Mapre2 – Microtubule-associated protein RP/EB family member 2 in Mus musculus [Q8R001] (entries 1 to 195 of 390)

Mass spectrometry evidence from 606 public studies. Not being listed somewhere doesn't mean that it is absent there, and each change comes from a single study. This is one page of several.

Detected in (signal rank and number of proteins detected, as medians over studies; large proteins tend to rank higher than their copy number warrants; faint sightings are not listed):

peripheral nerve  no. 240 of 2900 (1 study)
cultured hippocampal neurons  no. 290 of 4400 (1 study)
frontal cortex  no. 320 of 4200 (3 studies, 300 to 760)
mini-oocytes  no. 450 of 6000 (1 study)
cortico-hippocampal neurons  no. 360 of 3800 (1 study)
hippocampal CA pyramidal cell layer  no. 380 of 3800 (1 study)
primary neurons  no. 440 of 5000 (2 studies, 310 to 580)
brainstem  no. 460 of 5000 (2 studies, 350 to 570)
oocytes and preimplantation embryos  no. 340 of 2600 (1 study)
dentate gyrus granule cell layer  no. 460 of 3700 (1 study)
striatum  no. 520 of 4700 (11 studies, middle half 490 to 620)
midbrain  no. 570 of 5100 (1 study)
hematopoietic progenitor cells  no. 650 of 6600 (1 study)
cerebral cortex  no. 570 of 4400 (16 studies, middle half 510 to 900)
late 2-cell embryo  no. 670 of 5200 (2 studies, 660 to 690)
dorsal root ganglion  no. 870 of 7900 (3 studies, 840 to 1200)
cerebellum  no. 570 of 3400 (13 studies, middle half 340 to 690)
prefrontal cortex  no. 740 of 5600 (4 studies, 440 to 860)
MII oocytes  no. 740 of 5200 (3 studies, 590 to 880)
late 1-cell embryo  no. 770 of 5200 (2 studies, 630 to 920)
olfactory bulb  no. 640 of 3600 (3 studies, 370 to 830)
brain  no. 720 of 4400 (46 studies, middle half 540 to 900)
spinal cord  no. 620 of 3300 (5 studies, 280 to 800)
2-cell embryo  no. 480 of 1800 (2 studies, 460 to 490)
cortical neurons  no. 790 of 4900 (9 studies, middle half 520 to 900)
hippocampal neurons  no. 970 of 7300 (2 studies, 870 to 1100)
mixed forebrain culture  no. 660 of 3300 (1 study)
Hoxb8 progenitor cells  no. 800 of 4800 (1 study)
forebrain  no. 790 of 4700 (2 studies, 490 to 1100)
1-cell embryo  no. 520 of 2000 (2 studies, 500 to 540)
oocytes  no. 530 of 2000 (6 studies, 220 to 1300)
hypothalamus  no. 740 of 3900 (9 studies, middle half 730 to 820)
8-cell embryo  no. 520 of 1900 (4 studies, 470 to 770)
muscle  no. 700 of 3500 (1 study)
cortical neurons (Mus musculus with West Nile virus)  no. 830 of 4800 (1 study)
hippocampus  no. 760 of 4100 (47 studies, middle half 530 to 930)
full-grown oocytes  no. 680 of 3200 (2 studies, 610 to 750)
motor cortex  no. 560 of 2100 (1 study)
mast cells  no. 1000 of 6600 (1 study)
corpus callosum  no. 900 of 5100 (2 studies, 480 to 1300)
forebrain excitatory neurons  no. 870 of 4700 (1 study)
inhibitory forebrain neurons  no. 780 of 3800 (1 study)
neural retina  no. 1000 of 6200 (2 studies, 880 to 1200)
muscle stem cells  no. 990 of 5900 (2 studies, 950 to 1000)
blood myeloid cells  no. 1000 of 6000 (1 study)
lens fiber cells  no. 620 of 2300 (1 study)
cortex  no. 650 of 2500 (5 studies, 480 to 970)
ventral tegmental area  no. 740 of 3200 (1 study)
right ventricle  no. 930 of 4900 (3 studies, 890 to 2000)
Purkinje cells  no. 680 of 2600 (1 study)
metaphase II oocytes  no. 550 of 1600 (1 study)
RAW264.7 cells  no. 990 of 5300 (3 studies, 660 to 2800)
muscle-tendon junction  no. 800 of 3400 (1 study)
kidney tubules  no. 1100 of 6100 (2 studies, 990 to 1200)
submandibular gland  no. 860 of 3900 (1 study)
sublingual gland  no. 870 of 3900 (1 study)
4-cell embryo  no. 580 of 1700 (4 studies, 430 to 690)
embryonic cerebral cortex  no. 1100 of 6200 (2 studies)
cardiomyocytes  no. 1000 of 5500 (3 studies, 890 to 2100)
thalamus  no. 1000 of 5200 (2 studies, 710 to 1400)
retina  no. 890 of 3800 (14 studies, middle half 760 to 1300)
AML cells  no. 1100 of 5600 (1 study)
left ventricle  no. 1000 of 4700 (6 studies, 830 to 1900)
Hoxb8-derived neutrophils  no. 950 of 3900 (1 study)
heart left ventricle  no. 770 of 2500 (6 studies, 720 to 820)
blood progenitor cells  no. 1400 of 8300 (1 study)
morula  no. 780 of 2400 (4 studies, 650 to 1900)
pancreatic islets  no. 1200 of 5700 (6 studies, 1000 to 1600)
embryo head  no. 1400 of 7400 (1 study)
medial prefrontal cortex  no. 820 of 2400 (1 study)
germinal vesicle oocytes  no. 1000 of 3800 (2 studies, 660 to 1400)
medial forebrain bundle  no. 650 of 1500 (1 study)
left atrium  no. 1200 of 5300 (2 studies, 1100 to 1400)
kidney glomerulus  no. 1600 of 8800 (1 study)
leukemia stem cells  no. 1300 of 6100 (2 studies, 620 to 2000)
pancreas  no. 1400 of 7000 (3 studies, 1400 to 1700)
heart  no. 1000 of 3600 (33 studies, middle half 860 to 1300)
paw skin  no. 1400 of 6900 (2 studies, 1400 to 1500)
ventral mesencephalon  no. 660 of 1500 (1 study)
sciatic nerve  no. 1300 of 5500 (6 studies, 290 to 1500)
tendon  no. 1100 of 3600 (1 study)
alveolar type 2 cells  no. 1100 of 3700 (1 study)
right atrium  no. 1400 of 5500 (2 studies, 840 to 1900)
osteoclasts  no. 1100 of 3400 (1 study)
bone marrow monocytes  no. 1200 of 4100 (1 study)
nucleus accumbens  no. 780 of 1700 (4 studies, 580 to 990)
blastocyst  no. 1300 of 4300 (4 studies, 930 to 2700)
spinal cord macrophages  no. 1800 of 8400 (1 study)
Paneth cells (Mus musculus with Salmonella enterica)  no. 1300 of 4600 (1 study)
caudate putamen  no. 750 of 1500 (1 study)
quadriceps muscle  no. 1300 of 4000 (3 studies, 1200 to 1400)
tenocytes  no. 1600 of 6200 (1 study)
heart infarct border zone  no. 1100 of 2900 (1 study)
Hoxb8-FL cells  no. 1000 of 2600 (1 study)
small mesenteric artery  no. 670 of 1100 (1 study)
dorsal root ganglion macrophages  no. 900 of 1900 (1 study)
retinal progenitor cells  no. 1400 of 4700 (1 study)
cecum  no. 1400 of 4200 (1 study)
calvaria  no. 1400 of 4600 (1 study)
diaphragm  no. 1600 of 6100 (1 study)
rectus femoris muscle  no. 1100 of 2700 (1 study)
cortical cultures  no. 1400 of 4200 (1 study)
bone marrow-derived dendritic cells  no. 1200 of 2900 (2 studies, 700 to 1600)
glomerular endothelial cells  no. 1400 of 4000 (1 study)
3T3-L1 adipocytes  no. 1200 of 3000 (1 study)
neuroblastoma tumor  no. 2000 of 8200 (2 studies, 1300 to 2700)
soleus muscle  no. 1500 of 4500 (6 studies, 960 to 1700)
circle of Willis  no. 1400 of 4000 (1 study)
preosteoclasts  no. 1600 of 5600 (1 study)
cortical cultures (Mus musculus with Human alphaherpesvirus 1)  no. 1400 of 4100 (1 study)
bone marrow neutrophils  no. 1400 of 4000 (3 studies, 1100 to 2500)
gastric epithelial cells  no. 1500 of 4400 (1 study)
cultured microglia  no. 1900 of 7000 (1 study)
Paneth cells  no. 1500 of 4600 (1 study)
splenic red pulp macrophages  no. 1800 of 6400 (1 study)
femur  no. 1800 of 6200 (1 study)
bone marrow-derived macrophages  no. 1800 of 6100 (9 studies, middle half 1700 to 2100)
MIN6 cells  no. 1700 of 5600 (2 studies, 1400 to 2100)
colon epithelium (Mus musculus with Citrobacter rodentium)  no. 1900 of 6300 (1 study)
forearm bone  no. 1900 of 6400 (1 study)
lung fibroblasts  no. 2100 of 7100 (1 study)
bone marrow inflammatory monocytes  no. 2000 of 6700 (1 study)
skeletal muscle  no. 1500 of 3700 (10 studies, middle half 1200 to 2500)
distal colon  no. 1900 of 6000 (1 study)
E0771 cells  no. 1900 of 6000 (1 study)
pelvis  no. 2000 of 6100 (1 study)
colon  no. 1600 of 3900 (9 studies, middle half 1500 to 2000)
ileum  no. 1600 of 3800 (2 studies, 680 to 2500)
anterior presomitic mesoderm  no. 2200 of 7500 (1 study)
proximal colon  no. 2000 of 5900 (1 study)
natural killer cells  no. 1700 of 4600 (1 study)
aorta  no. 1600 of 3600 (3 studies, 1300 to 1600)
lung  no. 1800 of 5000 (21 studies, middle half 1400 to 2200)
thoracic aorta  no. 2300 of 7900 (1 study)
preMegE bone marrow progenitors  no. 1700 of 4200 (1 study)
gastrocnemius muscle  no. 1800 of 4700 (2 studies, 1700 to 2000)
lens  no. 1500 of 3100 (2 studies, 1300 to 1700)
neural stem cells  no. 1700 of 4000 (3 studies, 810 to 1700)
dentate gyrus  no. 1600 of 3800 (2 studies, 1500 to 1800)
peritoneal macrophages  no. 2200 of 6800 (1 study)
somites  no. 2300 of 7500 (1 study)
flexor digitorum brevis muscle  no. 1100 of 1700 (1 study)
posterior presomitic mesoderm  no. 2300 of 7400 (1 study)
neocortex  no. 2000 of 5100 (1 study)
liver endothelial cells  no. 1700 of 4100 (1 study)
lung neutrophils  no. 1700 of 4000 (2 studies, 1200 to 2300)
stomach  no. 2400 of 7700 (3 studies, 2200 to 2600)
embryo  no. 2000 of 5400 (2 studies, 840 to 3200)
epididymal white adipose tissue  no. 2000 of 5500 (4 studies, 1600 to 2700)
Th17 cells  no. 2200 of 6000 (1 study)
intestinal organoids  no. 1700 of 3600 (2 studies, 1400 to 1900)
large intestine  no. 2400 of 7300 (1 study)
BMA3.1A7 cells  no. 2100 of 5500 (1 study)
iKras PDAC cells  no. 2000 of 5100 (1 study)
neural progenitor cells  no. 1900 of 4600 (2 studies, 920 to 2900)
reticulocytes  no. 1300 of 2000 (1 study)
intestine  no. 2200 of 6000 (4 studies, 1200 to 2900)
Th2 cells  no. 2400 of 7200 (2 studies, 2300 to 2500)
preCFU-E bone marrow progenitors  no. 1900 of 4400 (1 study)
kidney  no. 2100 of 5200 (20 studies, middle half 1700 to 2500)
gonadal white adipocytes  no. 2500 of 7600 (1 study)
liver sinusoidal endothelial cells  no. 2400 of 6500 (1 study)
skin fibroblasts  no. 2200 of 5400 (1 study)
calvarial osteoblasts  no. 2000 of 4800 (1 study)
glomerulus  no. 1900 of 4200 (3 studies, 1700 to 2600)
spleen  no. 2500 of 7000 (10 studies, middle half 2200 to 3200)
Hoxb8-derived macrophages  no. 2100 of 5100 (2 studies, 2000 to 2300)
BV-2 cells  no. 2300 of 6200 (3 studies, 2100 to 2500)
glomeruli  no. 2900 of 9700 (1 study)
bone marrow  no. 2400 of 6200 (3 studies, 1200 to 3400)
cortical GFP-negative cells  no. 1900 of 3900 (2 studies, 1600 to 2200)
cecal submucosal edema  no. 1400 of 2100 (1 study)
colon epithelial cells  no. 2100 of 4700 (5 studies, 1800 to 3200)
embryonic stem cells  no. 2200 of 5200 (17 studies, middle half 1800 to 3300)
cardiac endothelial cells  no. 1500 of 2100 (1 study)
microglia  no. 2400 of 6000 (9 studies, middle half 1600 to 2700)
superior mesenteric artery  no. 1600 of 2400 (1 study)
lineage-negative bone marrow cells  no. 2000 of 4000 (1 study)
immortalized bone marrow-derived macrophages  no. 2200 of 4800 (4 studies, 2100 to 2200)
jejunum  no. 2800 of 7600 (2 studies, 1300 to 4300)
small intestine  no. 2500 of 6000 (2 studies, 2300 to 2700)
CD4+ T cells  no. 2800 of 7100 (7 studies, 2100 to 4100)
NIH-3T3 cells  no. 2300 of 4900 (7 studies, 1800 to 3200)
lung tumor  no. 2300 of 5000 (2 studies, 2100 to 2500)
lymph node T cells  no. 2800 of 7000 (1 study)
spinal cord stem cell cultures  no. 2300 of 4900 (1 study)
spinal cord neural stem cells  no. 2400 of 5400 (1 study)
mesangial cells  no. 2000 of 3500 (1 study)
cancer-associated fibroblasts  no. 2500 of 5500 (1 study)
activated B cells  no. 3100 of 7800 (2 studies, 2400 to 3700)
cardiac outflow tract  no. 2700 of 6200 (1 study)
MutuDC cells  no. 2800 of 6400 (1 study)
IMG microglial cells  no. 3100 of 7700 (2 studies, 2600 to 3600)
γδT17 cells  no. 2800 of 6100 (1 study)
Pfa1 cells  no. 2300 of 4100 (1 study)